Title: BZW2 – eIF5-mimic protein 1, Gallus gallus

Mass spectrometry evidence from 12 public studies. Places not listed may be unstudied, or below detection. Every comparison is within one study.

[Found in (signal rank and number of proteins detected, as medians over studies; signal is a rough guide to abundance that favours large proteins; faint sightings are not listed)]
  midbrain: #140 of 5800 (1 study)
  DT40 cells: #260 of 5100 (2 studies, 250 to 270)
  chondrogenic micromass culture: #330 of 5900 (1 study)
  brain: #430 of 6300 (1 study)
  breast muscle: #200 of 1300 (1 study)
  DF-1 cells: #520 of 2800 (1 study)
  DF-1 cells (Gallus gallus with Infectious bursal disease virus): #630 of 2900 (1 study)
  bursa of Fabricius (Gallus gallus with Reticuloendotheliosis virus): #1200 of 5600 (1 study)
  embryonic fibroblasts: #1100 of 2300 (1 study)
  liver: #2400 of 5300 (1 study)

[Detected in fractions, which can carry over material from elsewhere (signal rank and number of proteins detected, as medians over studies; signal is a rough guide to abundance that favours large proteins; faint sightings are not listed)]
  pectoralis major muscle, sarcoplasmic reticulum: #350 of 1700 (1 study)
  DT40 cells, chromatin: #940 of 4200 (1 study)

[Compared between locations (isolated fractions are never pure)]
  migrasomes (collagen) vs cell body, in Gallus gallus embryo cells: 1.7x lower (n=3)